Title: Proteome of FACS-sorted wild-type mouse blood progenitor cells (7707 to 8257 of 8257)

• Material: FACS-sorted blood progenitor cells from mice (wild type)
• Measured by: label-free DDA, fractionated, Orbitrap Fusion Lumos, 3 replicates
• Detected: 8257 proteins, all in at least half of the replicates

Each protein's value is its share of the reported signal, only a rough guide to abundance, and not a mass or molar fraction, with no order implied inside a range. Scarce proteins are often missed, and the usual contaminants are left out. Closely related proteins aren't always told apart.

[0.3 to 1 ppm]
• 5730507C01Rik – Zinc finger protein 120-like
• 9430015G10Rik – RIKEN cDNA 9430015G10 gene
• 9430038I01Rik – Uncharacterized protein C10orf143 homolog
• Abhd17c – Alpha/beta hydrolase domain-containing protein 17C
• Abhd18 – Protein ABHD18
• Abhd6 – Monoacylglycerol lipase ABHD6
• Acp3 – Prostatic acid phosphatase
• Acvr1b – Activin receptor type-1B
• Add2 – Beta-adducin
• Adgre4 – Adhesion G protein-coupled receptor E4
• Afg1l – AFG1-like ATPase
• Agap1 – Arf-GAP with GTPase, ANK repeat and PH domain-containing protein 1
• Aifm2 – Ferroptosis suppressor protein 1
• Akap12 – A-kinase anchor protein 12
• Akap7 – A-kinase anchor protein 7 isoform gamma
• Aldob – Fructose-bisphosphate aldolase B
• Alg14 – UDP-N-acetylglucosamine transferase subunit ALG14
• Amacr – Alpha-methylacyl-CoA racemase
• Amer1 – APC membrane recruitment protein 1
• Amt – Aminomethyltransferase, mitochondrial
• Ankle1 – Ankyrin repeat and LEM domain-containing protein 1
• Ap1ar – Adaptor-related protein complex 1 associated regulatory protein
• Ap5s1 – AP-5 complex subunit sigma-1
• Apba3 – Amyloid-beta A4 precursor protein-binding family A member 3
• Aph1a – Gamma-secretase subunit APH-1A
• Apoa1 – Apolipoprotein A-I
• Apom – Apolipoprotein M
• Aqp1 – Aquaporin-1
• Arel1 – Apoptosis-resistant E3 ubiquitin protein ligase 1
• Arf2 – ADP-ribosylation factor 2
• Arhgap39 – Rho GTPase-activating protein 39
• Arl10 – ADP-ribosylation factor-like protein 10
• Atf6 – Cyclic AMP-dependent transcription factor ATF-6 alpha
• Atg4c – Cysteine protease ATG4C
• Atl1 – Atlastin-1
• Atpsckmt – ATP synthase subunit C lysine N-methyltransferase
• Atrnl1 – Attractin-like protein 1
• B3galnt2 – UDP-GalNAc:beta-1,3-N-acetylgalactosaminyltransferase 2
• B3gntl1 – Queuosine-tRNA galactosyltransferase
• B4galt4 – Beta-1,4-galactosyltransferase 4
• Bahcc1 – BAH and coiled-coil domain-containing protein 1
• Batf – Basic leucine zipper transcriptional factor ATF-like
• Bcl2l14 – Apoptosis facilitator Bcl-2-like protein 14
• Bmal1 – Basic helix-loop-helix ARNT-like protein 1
• Bmpr2 – Bone morphogenetic protein receptor type-2
• Brf2 – Transcription factor IIIB 50 kDa subunit
• Bscl2 – Seipin
• Btrc – F-box/WD repeat-containing protein 1A
• C1galt1 – Glycoprotein-N-acetylgalactosamine 3-beta-galactosyltransferase 1
• C1galt1c1 – C1GALT1-specific chaperone 1
• Camsap3 – Calmodulin-regulated spectrin-associated protein 3
• Capn5 – Calpain-5
• Ccdc28a – Coiled-coil domain containing 28A
• Ccdc57 – Coiled-coil domain-containing protein 57
• Ccdc71 – Coiled-coil domain-containing protein 71
• Ccnc – Cyclin-C
• Ccndbp1 – Cyclin-D1-binding protein 1
• Ccne1 – G1/S-specific cyclin-E1
• Cd69 – Early activation antigen CD69
• Cdadc1 – Cytidine and dCMP deaminase domain-containing protein 1
• Cdc14a – Dual specificity protein phosphatase CDC14A
• Cdca4 – Cell division cycle-associated protein 4
• Cdh11 – Cadherin-11
• Cdh13 – Cadherin-13
• Cdh2 – Cadherin-2
• Cdkn1c – Cyclin-dependent kinase inhibitor 1C
• Cdkn3 – Cyclin-dependent kinase inhibitor 3
• Cenpi – Centromere protein I
• Cep164 – Centrosomal protein of 164 kDa
• Cep95 – Centrosomal protein of 95 kDa
• Cfap410 – Cilia- and flagella-associated protein 410
• Chil3 – Chitinase-like protein 3
• Cibar1 – CBY1-interacting BAR domain-containing protein 1
• Cpa3 – Mast cell carboxypeptidase A
• Crppa – D-ribitol-5-phosphate cytidylyltransferase
• Ctdnep1 – CTD nuclear envelope phosphatase 1
• Ctnnbip1 – Beta-catenin-interacting protein 1
• Cyp27a1 – Sterol 26-hydroxylase, mitochondrial
• Cyp2c40 – Cytochrome P450 2C40
• Cyp2d22 – Cytochrome P450
• Cyth3 – Cytohesin-3
• Dab2 – Disabled homolog 2
• Dazap2 – DAZ-associated protein 2
• Dbf4 – Protein DBF4 homolog A
• Dclre1a – DNA cross-link repair 1A protein
• Decr2 – Peroxisomal 2,4-dienoyl-CoA reductase [(3E)-enoyl-CoA-producing]
• Dennd2d – DENN domain-containing protein 2D
• Dgcr2 – Integral membrane protein DGCR2/IDD
• Dgka – Diacylglycerol kinase alpha
• Dgkq – Diacylglycerol kinase theta
• Dhrsx – Polyprenol dehydrogenase
• Dmtf1 – Cyclin-D-binding Myb-like transcription factor 1
• Dnlz – DNL-type zinc finger protein
• Dpp4 – Dipeptidyl peptidase 4
• Dstyk – Dual serine/threonine and tyrosine protein kinase
• Dusp9 – Dual specificity protein phosphatase
• Dvl1 – Segment polarity protein dishevelled homolog DVL-1
• Dynlt2b – Dynein light chain Tctex-type protein 2B
• Ebi3 – Interleukin-27 subunit beta
• Efcab2 – Dynein regulatory complex protein 8
• Efemp1 – EGF-containing fibulin-like extracellular matrix protein 1
• Ehbp1 – EH domain-binding protein 1
• Ehd2 – EH domain-containing protein 2
• Elac1 – Zinc phosphodiesterase ELAC protein 1
• Elk4 – ETS domain-containing protein Elk-4
• Ell2 – RNA polymerase II elongation factor ELL2
• Elovl6 – Very long chain fatty acid elongase 6
• Enox2 – Ecto-NOX disulfide-thiol exchanger 2
• Entpd4 – Ectonucleoside triphosphate diphosphohydrolase 4
• Eola1 – Protein EOLA1
• Ercc6l2 – DNA excision repair protein ERCC-6-like 2
• Ercc8 – DNA excision repair protein ERCC-8
• Eri2 – ERI1 exoribonuclease 2
• Etaa1 – Ewing's tumor-associated antigen 1 homolog
• Etfbkmt – Electron transfer flavoprotein beta subunit lysine methyltransferase
• F11r – Junctional adhesion molecule A
• Faap20 – Fanconi anemia core complex-associated protein 20
• Fam151b – Protein FAM151B
• Fam204a – Protein FAM204A
• Fam210b – Protein FAM210B, mitochondrial
• Fam219b – Protein FAM219B
• Fam221a – Protein FAM221A
• Fam89b – Leucine repeat adapter protein 25
• Fancf – Fanconi anemia group F protein
• Fbf1 – Fas-binding factor 1
• Fbxl14 – F-box/LRR-repeat protein 14
• Fbxo9 – F-box only protein 9
• Fbxw5 – F-box/WD repeat-containing protein 5
• Fbxw9 – F-box/WD repeat-containing protein 9
• Fkbp1b – Peptidyl-prolyl cis-trans isomerase FKBP1B
• Flvcr1 – Choline/ethanolamine transporter FLVCR1
• Fmnl3 – Formin-like protein 3
• Foxn2 – Forkhead box N2
• Foxo1 – Forkhead box protein O1
• Frs2 – Fibroblast growth factor receptor substrate 2
• Fstl1 – Follistatin-related protein 1
• Furin – Furin
• Gcnt1 – Beta-1,3-galactosyl-O-glycosyl-glycoprotein beta-1,6-N-acetylglucosaminyltransferase
• Gde1 – Glycerophosphodiester phosphodiesterase 1
• Gdpd1 – Lysophospholipase D GDPD1
• Get1 – Guided entry of tail-anchored proteins factor 1
• Gfod2 – Glucose-fructose oxidoreductase domain-containing protein 2
• Ggta1 – N-acetyllactosaminide alpha-1,3-galactosyltransferase
• Ghdc – GH3 domain-containing protein
• Gimap3 – GTPase IMAP family member 3
• Gimap6 – GTPase IMAP family member 6
• Gldc – Glycine dehydrogenase (decarboxylating), mitochondrial
• Gm21833
• Gm3604 – Predicted gene 3604
• Gm6871 – Predicted gene 6871
• Gpank1 – G patch domain and ankyrin repeat-containing protein 1
• Gpatch3 – G patch domain-containing protein 3
• Gpc4 – Glypican-4
• Gpr180 – Integral membrane protein GPR180
• Gpr89 – Golgi pH regulator
• Gpt – Alanine aminotransferase 1
• Gpt2 – Alanine aminotransferase 2
• Grap – GRB2-related adapter protein
• Gtdc1 – tRNA-queuosine alpha-mannosyltransferase
• Gtf2ird2 – General transcription factor II-I repeat domain-containing protein 2
• Gulo – L-gulonolactone oxidase
• Gvin-ps5 – Interferon-induced very large GTPase 1
• H2-DMa – MAk1 protein
• H2-T23 – H-2 class I histocompatibility antigen, D-37 alpha chain
• Helq – Helicase POLQ-like
• Hmgcr – 3-hydroxy-3-methylglutaryl-coenzyme A reductase
• Hopx – Homeodomain-only protein
• Hpgd – 15-hydroxyprostaglandin dehydrogenase [NAD(+)]
• Hsd17b2 – Estradiol 17-beta-dehydrogenase 2
• Hspb1 – Heat shock protein beta-1
• Ifnar1 – Interferon alpha/beta receptor 1
• Igsf10 – Immunoglobulin superfamily member 10
• Il6st – Interleukin-6 receptor subunit beta
• Inpp4b – Type II inositol 3,4-bisphosphate 4-phosphatase
• Ipmk – Inositol polyphosphate multikinase
• Ipp – Actin-binding protein IPP
• Jade2 – E3 ubiquitin-protein ligase Jade-2
• Jakmip1 – Janus kinase and microtubule-interacting protein 1
• Jdp2 – Jun dimerization protein 2
• Josd1 – Josephin-1
• Kalrn – Kalirin
• Katnbl1 – KATNB1-like protein 1
• Kiz – Centrosomal protein kizuna
• Klhl12 – Kelch-like protein 12
• Klhl2 – Kelch-like protein 2
• Klhl20 – Kelch-like protein 20
• Klhl24 – Kelch-like protein 24
• Klhl26 – Kelch-like protein 26
• Klk8 – Kallikrein-8
• Kynu – Kynureninase
• Lins1 – Protein Lines homolog 1
• Lmbrd2 – G-protein coupled receptor-associated protein LMBRD2
• Lrch2 – Leucine-rich repeat and calponin homology domain-containing protein 2
• Lrp8 – Low-density lipoprotein receptor-related protein 8
• Lrrc75a – Leucine-rich repeat-containing protein 75A
• Ly75 – Lymphocyte antigen 75
• Lyrm9 – LYR motif-containing protein 9
• Lysmd1 – LysM and putative peptidoglycan-binding domain-containing protein 1
• Lysmd3 – LysM and putative peptidoglycan-binding domain-containing protein 3
• Macir – Macrophage immunometabolism regulator
• Manbal – Protein MANBAL
• Map4k3 – Mitogen-activated protein kinase kinase kinase kinase 3
• Map7d3 – MAP7 domain-containing protein 3
• Mbd6 – Methyl-CpG-binding domain protein 6
• Mblac2 – Acyl-coenzyme A thioesterase MBLAC2
• Mbtps1 – Membrane-bound transcription factor site-1 protease
• Mbtps2 – Membrane-bound transcription factor site-2 protease
• Megf9 – Multiple epidermal growth factor-like domains protein 9
• Mettl22 – Methyltransferase-like protein 22
• Mettl9 – Protein-L-histidine N-pros-methyltransferase
• Mgat4b – Alpha-1,3-mannosyl-glycoprotein 4-beta-N-acetylglucosaminyltransferase B
• Mief2 – Mitochondrial dynamics protein MID49
• Miga1 – Mitoguardin 1
• Mkrn1 – E3 ubiquitin-protein ligase makorin-1
• Mllt3 – Protein AF-9
• Mmadhc – Cobalamin trafficking protein CblD
• Mob3b – MOB kinase activator 3B
• Mpv17l2 – Mpv17-like protein 2
• Ms4a2 – High affinity immunoglobulin epsilon receptor subunit beta
• Myadm – Myeloid-associated differentiation marker
• Mycn – N-myc proto-oncogene protein
• Naaa – N-acylethanolamine-hydrolyzing acid amidase
• Nadsyn1 – Glutamine-dependent NAD(+) synthetase
• Naif1 – Nuclear apoptosis-inducing factor 1
• Naip7 – Baculoviral IAP repeat-containing protein 1g
• Ncoa1 – Nuclear receptor coactivator 1
• Nefh – Neurofilament heavy polypeptide
• Nefl – Neurofilament light polypeptide
• Nfic – Nuclear factor 1 C-type
• Nlk – Serine/threonine-protein kinase NLK
• Nlrp1a – NACHT, LRR and PYD domains-containing protein 1a
• Nostrin – Nostrin
• Nprl2 – GATOR1 complex protein NPRL2
• Nr1h2 – Oxysterols receptor LXR-beta
• Nrg1 – Pro-neuregulin-1, membrane-bound isoform
• Nrif1 – Neurotrophin receptor-interacting factor 1
• Nuak2 – NUAK family SNF1-like kinase 2
• Nudt22 – Uridine diphosphate glucose pyrophosphatase NUDT22
• Odc1 – Ornithine decarboxylase
• Ogdhl – 2-oxoglutarate dehydrogenase-like, mitochondrial
• Osbpl5 – Oxysterol-binding protein-related protein 5
• Oser1 – Oxidative stress-responsive serine-rich protein 1
• Osgepl1 – tRNA N6-adenosine threonylcarbamoyltransferase, mitochondrial
• Otulinl – Inactive ubiquitin thioesterase OTULINL
• P33monox – Putative monooxygenase p33MONOX
• Pabpc4l – Polyadenylate-binding protein 5
• Pard6b – Partitioning defective 6 homolog beta
• Parp16 – Protein mono-ADP-ribosyltransferase PARP16
• Parvb – Beta-parvin
• Pcbd1 – Pterin-4-alpha-carbinolamine dehydratase
• Pdik1l – Serine/threonine-protein kinase PDIK1L
• Pdk2 – [Pyruvate dehydrogenase (acetyl-transferring)] kinase isozyme 2, mitochondrial
• Per2 – Period circadian protein homolog 2
• Per3 – Period circadian protein homolog 3
• Pex2 – Peroxisome biogenesis factor 2
• Pfkfb1 – 6-phosphofructo-2-kinase/fructose-2,6-bisphosphatase 1
• Phf19 – PHD finger protein 19
• Pitpnm1 – Membrane-associated phosphatidylinositol transfer protein 1
• Pitpnm2 – Membrane-associated phosphatidylinositol transfer protein 2
• Pkmyt1 – Membrane-associated tyrosine- and threonine-specific cdc2-inhibitory kinase
• Plag1 – Zinc finger protein PLAG1
• Plec
• Plekha1 – Pleckstrin homology domain-containing family A member 1
• Plxna1 – Plexin-A1
• Ppfia2 – Liprin-alpha-2
• Ppm1e – Protein phosphatase 1E
• Prdm11 – PR domain-containing protein 11
• Prkx – cAMP-dependent protein kinase catalytic subunit PRKX
• Proser3 – Proline and serine-rich protein 3
• Prpf40b – Pre-mRNA-processing factor 40 homolog B
• Prr5 – Proline-rich protein 5
• Psen2 – Presenilin-2
• Ptp4a1 – Protein tyrosine phosphatase type IVA 1
• Ptp4a3 – Protein tyrosine phosphatase type IVA 3
• Ptpn22 – Tyrosine-protein phosphatase non-receptor type 22
• Ptrh1 – Probable peptidyl-tRNA hydrolase
• Q3UJC8 – Uncharacterized protein C5orf34 homolog
• Q810N5 – Uncharacterized protein C12orf60 homolog
• Q9D9H8 – Mitochondrial protein C2orf69 homolog
• Qpctl – Glutaminyl-peptide cyclotransferase-like protein
• Qprt – Nicotinate-nucleotide pyrophosphorylase [carboxylating]
• Rab11fip2 – Rab11 family-interacting protein 2
• Rad9a – Cell cycle checkpoint control protein RAD9A
• Radx – RPA-related protein RADX
• Ralyl – RNA-binding Raly-like protein
• Rbak – RB-associated KRAB zinc finger protein
• Rbm18 – Probable RNA-binding protein 18
• Rbm4b – RNA-binding protein 4B
• Rce1 – CAAX prenyl protease 2
• Rcor3 – REST corepressor 3
• Rdh10 – Retinol dehydrogenase 10
• Reep1 – Receptor expression-enhancing protein 1
• Rell1 – RELT-like protein 1
• Relt – Tumor necrosis factor receptor superfamily member 19L
• Rmnd5b – E3 ubiquitin-protein transferase RMND5B
• Rnf170 – E3 ubiquitin-protein ligase RNF170
• Rnf187 – E3 ubiquitin-protein ligase RNF187
• Rps6kc1 – Ribosomal protein S6 kinase delta-1
• Rras – Ras-related protein R-Ras
• Rusc1 – AP-4 complex accessory subunit RUSC1
• Rxra/Rxrg – Retinoic acid receptor RXR-alpha
• Sall2 – Sal-like protein 2
• Scarf1 – Scavenger receptor class F member 1
• Sdhaf1 – Succinate dehydrogenase assembly factor 1, mitochondrial
• Sdhaf3 – Succinate dehydrogenase assembly factor 3, mitochondrial
• Sdr39u1 – Epimerase family protein SDR39U1
• Selenow – Selenoprotein W
• Sema6b – Semaphorin-6B
• Serpina6 – Corticosteroid-binding globulin
• Serpine2 – Glia-derived nexin
• Sfi1 – Protein SFI1 homolog
• Sgsm3 – Small G protein signaling modulator 3
• Shroom4 – Protein Shroom4
• Siva1 – Apoptosis regulatory protein Siva
• Skt – Sickle tail protein
• Slc11a2 – Natural resistance-associated macrophage protein 2
• Slc19a2 – Thiamine transporter 1
• Slc25a30 – Kidney mitochondrial carrier protein 1
• Slc25a38 – Mitochondrial glycine transporter
• Slc26a2 – Sulfate transporter
• Slc27a2 – Long-chain fatty acid transport protein 2
• Slc35a3 – UDP-N-acetylglucosamine transporter
• Slc35c1 – GDP-fucose transporter 1
• Slc38a9 – Neutral amino acid transporter 9
• Slc4a2 – Anion exchange protein 2
• Slc5a3 – Sodium/myo-inositol cotransporter
• Slc7a8 – Large neutral amino acids transporter small subunit 2
• Slc9a9 – Sodium/hydrogen exchanger 9
• Slco3a1 – Solute carrier organic anion transporter family member 3A1
• Slco4a1 – Solute carrier organic anion transporter family member 4A1
• Slfn5 – Schlafen family member 5
• Snap25 – Synaptosomal-associated protein 25
• Snrnp25 – U11/U12 small nuclear ribonucleoprotein 25 kDa protein
• Snx14 – Sorting nexin-14
• Snx16 – Sorting nexin-16
• Sowahc – Ankyrin repeat domain-containing protein SOWAHC
• Spag1 – Sperm-associated antigen 1
• Ssx2ip – Afadin- and alpha-actinin-binding protein
• St3gal5 – Lactosylceramide alpha-2,3-sialyltransferase
• St6galnac4 – Alpha-N-acetyl-neuraminyl-2,3-beta-galactosyl-1,3-N-acetyl-galactosaminide alpha-2,6-sialyltransferase
• Tada2a – Transcriptional adapter 2-alpha
• Taf4b – Transcription initiation factor TFIID subunit 4B
• Tbc1d8 – TBC1 domain family member 8
• Tcf19 – Transcription factor 19-like protein
• Tecpr1 – Tectonin beta-propeller repeat-containing protein 1
• Tent4a – Terminal nucleotidyltransferase 4A
• Tespa1 – Protein TESPA1
• Tet1 – Methylcytosine dioxygenase TET1
• Tgif2 – Homeobox protein TGIF2
• Thap1 – THAP domain-containing protein 1
• Thbd – Thrombomodulin
• Thnsl2 – Threonine synthase-like 2
• Ticam1 – TIR domain-containing adapter molecule 1
• Ticam2 – TIR domain-containing adapter molecule 2
• Tlcd2 – TLC domain-containing protein 2
• Tle1 – Transducin-like enhancer protein 1
• Tlr2 – Toll-like receptor 2
• Tlr7 – Toll-like receptor 7
• Tm6sf1 – Transmembrane 6 superfamily member 1
• Tmc6 – Transmembrane channel-like protein 6
• Tmem106c – Transmembrane protein 106C
• Tmem119 – Transmembrane protein 119
• Tmem129 – E3 ubiquitin-protein ligase TM129
• Tmem154 – Transmembrane protein 154
• Tmem222 – Transmembrane protein 222
• Tmem242 – Transmembrane protein 242
• Tmem245 – Transmembrane protein 245
• Tmem260 – Protein O-mannosyl-transferase TMEM260
• Tmem41a – Transmembrane protein 41A
• Tnfaip1 – BTB/POZ domain-containing adapter for CUL3-mediated RhoA degradation protein 2
• Tnfrsf21 – Tumor necrosis factor receptor superfamily member 21
• Tnfsf14 – Tumor necrosis factor ligand superfamily member 14
• Tob2 – Protein Tob2
• Togaram1 – TOG array regulator of axonemal microtubules protein 1
• Tomm40l – Mitochondrial import receptor subunit TOM40B
• Tox – Thymocyte selection-associated high mobility group box protein TOX
• Tp53 – Cellular tumor antigen p53
• Tpcn2 – Two pore channel protein 2
• Tpst2 – Protein-tyrosine sulfotransferase 2
• Trak2 – Trafficking protein, kinesin binding 2
• Trappc1 – Trafficking protein particle complex subunit 1
• Treml1 – Trem-like transcript 1 protein
• Trim30c – Tripartite motif-containing 30C
• Trim37 – E3 ubiquitin-protein ligase TRIM37
• Trp53i11 – Tumor protein p53-inducible protein 11
• Trpc2 – Short transient receptor potential channel 2
• Ttc19 – Tetratricopeptide repeat protein 19, mitochondrial
• Ttc21b – Tetratricopeptide repeat protein 21B
• Ttll5 – Tubulin polyglutamylase TTLL5
• Tubd1 – Tubulin delta chain
• Ubtd2 – Ubiquitin domain-containing protein 2
• Unkl – Putative E3 ubiquitin-protein ligase UNKL
• Usp12 – Ubiquitin carboxyl-terminal hydrolase 12
• Usp20 – Ubiquitin carboxyl-terminal hydrolase 20
• Usp31 – Ubiquitin carboxyl-terminal hydrolase
• Usp54 – Ubiquitin carboxyl-terminal hydrolase 54
• Uty – Histone demethylase UTY
• Wdr47 – WD repeat-containing protein 47
• Wdsub1 – WD repeat, SAM and U-box domain-containing protein 1
• Whamm – WASP homolog-associated protein with actin, membranes and microtubules
• Wsb1 – WD repeat and SOCS box-containing protein 1
• Xbp1 – X-box-binding protein 1
• Yae1d1 – Yae1 domain containing 1
• Zbtb25 – Zinc finger and BTB domain containing 25
• Zbtb5 – Zinc finger and BTB domain-containing protein 5
• Zdhhc18 – Palmitoyltransferase ZDHHC18
• Zdhhc3 – Palmitoyltransferase ZDHHC3
• Zfp141 – Zinc finger protein 141
• Zfp169 – Zinc finger protein 169
• Zfp345 – Zinc finger protein 431-like
• Zfp383 – Zinc finger protein 383
• Zfp597 – Zinc finger protein 597
• Zfp688 – Zfp688 protein
• Zfp729b – AA987161 protein
• Zfp740 – Zinc finger protein 740
• Zfp760 – Zinc finger protein 760
• Zfp874a – C330011K17Rik protein
• Zfp954 – 5730403M16Rik protein
• Zfp959 – Zinc finger protein 959
• Zfp961 – Zinc finger protein 961
• Zfp991 – Predicted gene, OTTMUSG00000010657
• Zfyve9 – Zinc finger FYVE domain-containing protein
• Zkscan2 – Zinc finger with KRAB and SCAN domains 2
• Zmym6 – Zinc finger, MYM-type 6
• Zmynd19 – Zinc finger MYND domain-containing protein 19
• Znf18 – Zinc finger protein 18
• Znf296 – Zinc finger protein 296
• Znf32 – Zinc finger protein 32
• Znf394 – Zinc finger protein 394
• Znf467 – Zinc finger protein 467
• Znf503 – Zinc finger protein 503
• Znf507 – Zinc finger protein 507
• Znf513 – Zinc finger protein 513
• Znf526 – Zinc finger protein 526
• Znf569 – Zinc finger protein 569
• Znf628 – Zinc finger protein 628
• Znf703 – Zinc finger protein 703
• Znf76 – Zinc finger protein 76
• Znf8 – Zinc finger protein 8
• Znrf1 – E3 ubiquitin-protein ligase ZNRF1
• Zscan12 – Zinc finger and SCAN domain-containing protein 12
• Zscan25 – Zinc finger and SCAN domain containing 25
• Zswim1 – Zinc finger SWIM domain-containing protein 1
• Zswim3 – Zinc finger SWIM domain-containing protein 3
• Zup1 – Zinc finger-containing ubiquitin peptidase 1

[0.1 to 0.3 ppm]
• 1700025G04Rik – Uncharacterized protein C1orf21 homolog
• 5830417I10Rik – 5830417I10Rik protein
• Abcd4 – Lysosomal cobalamin transporter ABCD4
• Aif1 – Allograft inflammatory factor 1
• Alkbh2 – DNA oxidative demethylase ALKBH2
• Anapc15 – Anaphase-promoting complex subunit 15
• Ap3m2 – AP-3 complex subunit mu-2
• Aste1 – Single-strand DNA endonuclease ASTE1
• Bcl2l12 – Bcl2l12 protein
• Cd244 – Natural killer cell receptor 2B4
• Cd74 – H-2 class II histocompatibility antigen gamma chain
• Cp – Ceruloplasmin
• Cyp4f16 – Cytochrome P450 CYP4F16
• D2hgdh – D-2-hydroxyglutarate dehydrogenase, mitochondrial
• Dapk2 – Death-associated protein kinase 2
• Depdc7 – DEP domain-containing protein 7
• Dnajc6 – Auxilin
• Dusp5 – Dual specificity protein phosphatase
• Entpd7 – Ectonucleoside triphosphate diphosphohydrolase 7
• Ets1 – Protein C-ets-1
• Fads3 – Fatty acid desaturase 3
• Fam110a – Protein FAM110A
• Fastkd3 – FAST kinase domain-containing protein 3, mitochondrial
• Fbxo4 – F-box only protein 4
• Fbxw17 – F-box and WD-40 domain protein 17
• Fcgrt – IgG receptor FcRn large subunit p51
• H2-M3 – Histocompatibility 2, M region locus 3
• Hapstr1 – HUWE1-associated protein modifying stress responses
• Hdac9 – Histone deacetylase 9
• Hipk3 – Homeodomain-interacting protein kinase 3
• Hpse – Heparanase
• Ifit1 – Antiviral innate immune response effector IFIT1
• Ift56 – Intraflagellar transport protein 56
• Invs – Inversin
• Itpripl1 – Inositol 1,4,5-trisphosphate receptor-interacting protein-like 1
• Llgl2 – LLGL scribble cell polarity complex component 2
• Lto1 – Protein LTO1 homolog
• Manea – Glycoprotein endo-alpha-1,2-mannosidase
• Mdfi – MyoD family inhibitor
• Mfsd2b – Sphingosine-1-phosphate transporter MFSD2B
• Mindy4 – Probable ubiquitin carboxyl-terminal hydrolase MINDY-4
• Mme – Neprilysin
• Myl4 – Myosin light chain 4
• Nectin1 – Nectin-1
• Nrcam – Neuronal cell adhesion molecule
• Oas3 – 2'-5'-oligoadenylate synthase 3
• Oasl2 – 2'-5'-oligoadenylate synthase-like protein 2
• Pard6g – Partitioning defective 6 homolog gamma
• Pik3c2b – Phosphatidylinositol-4-phosphate 3-kinase catalytic subunit type 2 beta
• Pld1 – Phospholipase D1
• Plpp6 – Polyisoprenoid diphosphate/phosphate phosphohydrolase PLPP6
• Plxnd1 – Plexin-D1
• Polm – DNA-directed DNA/RNA polymerase mu
• Ppp2r3a – 3222402P14Rik protein
• Prkch – Protein kinase C eta type
• Pwwp2b – PWWP domain-containing protein 2B
• Rarg – Retinoic acid receptor gamma
• Rbl2 – Retinoblastoma-like protein 2
• Rbp4 – Retinol-binding protein 4
• Rin2 – Ras and Rab interactor 2
• Rnf167 – E3 ubiquitin-protein ligase RNF167
• Rnf17 – RING finger protein 17
• Rnf6 – E3 ubiquitin-protein ligase RNF6
• Rrm2b – Ribonucleoside-diphosphate reductase subunit M2 B
• Rubcn – Run domain Beclin-1-interacting and cysteine-rich domain-containing protein
• Rundc1 – RUN domain-containing protein 1
• Sanbr – SANT and BTB domain regulator of class switch recombination
• Sema4a – Semaphorin-4A
• Sgms2 – Phosphatidylcholine:ceramide cholinephosphotransferase 2
• Slc25a26 – Mitochondrial S-adenosylmethionine carrier protein
• Slc25a28 – Mitoferrin-2
• Slc25a44 – Solute carrier family 25 member 44
• Slc27a1 – Long-chain fatty acid transport protein 1
• Slc39a14 – Metal cation symporter ZIP14
• Smim14 – Small integral membrane protein 14
• Snx24 – Sorting nexin-24
• Snx25 – Sorting nexin-25
• Src – Proto-oncogene tyrosine-protein kinase Src
• Ssbp4 – Single stranded DNA binding protein 4
• Stk39 – STE20/SPS1-related proline-alanine-rich protein kinase
• Tbc1d16 – TBC1 domain family, member 16
• Tcea2 – Transcription elongation factor A protein 2
• Tcf7l2 – Transcription factor 7-like 2
• Tm2d2 – TM2 domain-containing protein 2
• Tmcc1 – Transmembrane and coiled-coil domains protein 1
• Tmco4 – Transmembrane and coiled-coil domain-containing protein 4
• Tmem147 – BOS complex subunit TMEM147
• Tnfaip8l1 – Tumor necrosis factor alpha-induced protein 8-like protein 1
• Trim68 – E3 ubiquitin-protein ligase TRIM68
• Trim9 – E3 ubiquitin-protein ligase TRIM9
• Trmt2b – tRNA (uracil-5-)-methyltransferase homolog B
• Ttpa – Alpha-tocopherol transfer protein
• Zfp184 – Zinc finger protein 184
• Zfp60 – Zinc finger protein 60
• Zfp7 – Zinc finger protein 7
• Zfp873 – Zinc finger protein 873
• Zfp982 – Uncharacterized protein
• Zmat1 – Zinc finger matrin-type protein 1
• Znf672 – Zinc finger protein 672
• Zxdb – Zinc finger X-linked protein ZXDB

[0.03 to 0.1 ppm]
• Heg1 – Protein HEG homolog 1
• Ip6k2 – Inositol hexakisphosphate kinase 2
• Pwwp3b – PWWP domain-containing DNA repair factor 3B
• Retreg1 – Reticulophagy regulator 1
• Snapc3 – snRNA-activating protein complex subunit 3
• Spred1 – Sprouty-related, EVH1 domain-containing protein 1